# APZ42_029559 (Electron transfer flavoprotein subunit alpha), Daphnia magna

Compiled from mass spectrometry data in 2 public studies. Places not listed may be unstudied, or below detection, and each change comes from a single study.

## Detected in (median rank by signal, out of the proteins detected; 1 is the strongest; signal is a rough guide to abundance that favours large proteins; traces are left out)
- whole organism | rank 470 of 2300 (1 study)
- gut | rank 820 of 5000 (1 study)
- whole body | rank 1000 of 4400 (1 study)